adh1F – Cystathionine beta synthase domain protein1, Zea mays

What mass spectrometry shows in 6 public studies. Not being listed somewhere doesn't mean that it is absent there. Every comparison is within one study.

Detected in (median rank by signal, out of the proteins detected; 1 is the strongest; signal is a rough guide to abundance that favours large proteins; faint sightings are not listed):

* root — no. 220 of 1600 (2 studies, 77 to 370)
* root (Zea mays with Herbaspirillum seropedicae) — no. 380 of 1000 (1 study)
* leaf — no. 500 of 1700 (1 study)
* callus — no. 770 of 1400 (1 study)

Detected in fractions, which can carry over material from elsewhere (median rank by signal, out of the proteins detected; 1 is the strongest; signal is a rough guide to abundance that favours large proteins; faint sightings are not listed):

* leaf, depleted of abundant proteins — no. 240 of 2100 (1 study)

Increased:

* callus induced in culture from immature zygotic embryos of maize Tuxpeño VS-535 vs immature zygotic embryos of maize Tuxpeño VS-535 | callus induced from immature embryo (one month) vs immature embryo | quantified only in Callus from immature (n=3)
* callus induced in culture from mature zygotic embryos of maize Tuxpeño VS-535 vs mature zygotic embryos of maize Tuxpeño VS-535 | callus induced from mature embryo (one month) vs mature embryo | quantified only in Callus from mature (n=3)
* RuBisCO-depleted leaf extracts of maize inbred B73 | drought (10 days) vs well-watered, in inbred B73 | 2.4x (n=3)